## BT_3259 DUF3836 domain-containing protein, Bacteroides thetaiotaomicron [Q8A2P6]

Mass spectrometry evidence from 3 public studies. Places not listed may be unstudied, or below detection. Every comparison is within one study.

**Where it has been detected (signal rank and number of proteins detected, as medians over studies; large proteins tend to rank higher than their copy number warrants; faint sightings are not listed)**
cultured cells [rank 770 of 2000 (1 study)]
cultured cells (Bacteroides thetaiotaomicron with Agathobacter rectalis) [rank 840 of 2000 (1 study)]

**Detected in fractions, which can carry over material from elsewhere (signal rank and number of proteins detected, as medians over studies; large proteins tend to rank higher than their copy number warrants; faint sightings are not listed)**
cultured cells, outer membrane vesicles [rank 78 of 760 (1 study)]

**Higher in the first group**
total membrane fraction of Bacteroides thetaiotaomicron VPI-5482 cultured anaerobically in rich medium | bamH deletion vs wild type | 2.5× (n=3)

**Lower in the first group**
outer membrane vesicles from cultures of Bacteroides thetaiotaomicron VPI-5482 | glucose-6-phosphate dehydrogenase (BT1221) deletion vs wild type | 2.2× (n=5)